**FOLR1 (Folate receptor alpha) in Bos taurus**

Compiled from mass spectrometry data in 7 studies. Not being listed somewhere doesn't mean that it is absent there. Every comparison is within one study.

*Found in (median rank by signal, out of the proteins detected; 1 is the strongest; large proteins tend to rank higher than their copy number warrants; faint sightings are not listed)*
- milk (Bos mutus with Bos taurus) — rank 45 of 410 (1 study)
- yogurt (microbial community with Bos taurus) — rank 75 of 580 (1 study)
- sour cream (microbial community with Bos taurus) — rank 85 of 400 (1 study)
- milk — rank 99 of 400 (3 studies, 69 to 100)
- cottage cheese (microbial community with Bos taurus) — rank 210 of 700 (1 study)
- kefir (microbial community with Bos taurus) — rank 210 of 390 (1 study)
- Brie cheese (microbial community with Bos taurus) — rank 860 of 1400 (1 study)

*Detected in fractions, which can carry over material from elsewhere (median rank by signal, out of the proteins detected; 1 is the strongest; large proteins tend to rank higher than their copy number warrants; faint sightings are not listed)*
- uterine fluid, extracellular vesicles — rank 17 of 2100 (1 study)
- infant formula, extracellular vesicles — rank 39 of 480 (1 study)
- milk, extracellular vesicles — rank 52 of 500 (2 studies, 27 to 76)
- seminal plasma, extracellular vesicles — rank 250 of 1800 (1 study)